== WNT5A (Protein Wnt) in Gallus gallus ==

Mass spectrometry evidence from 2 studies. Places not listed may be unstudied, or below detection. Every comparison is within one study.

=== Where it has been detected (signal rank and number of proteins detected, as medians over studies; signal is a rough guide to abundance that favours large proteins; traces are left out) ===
chondrogenic micromass culture; #2600 of 5900 (1 study)

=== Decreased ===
day 15 vs day 1 of chondrogenic culture, in chondrogenic micromass cultures from chicken embryonic limb bud chondroprogenitor cells: quantified only in Day 1 (n=3)
day 6 vs day 1 of chondrogenic culture, in chondrogenic micromass cultures from chicken embryonic limb bud chondroprogenitor cells: 5.5× (n=3)

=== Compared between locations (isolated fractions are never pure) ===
migrasomes (collagen) vs cell body, in Gallus gallus embryo cells: 1.9× higher (n=3)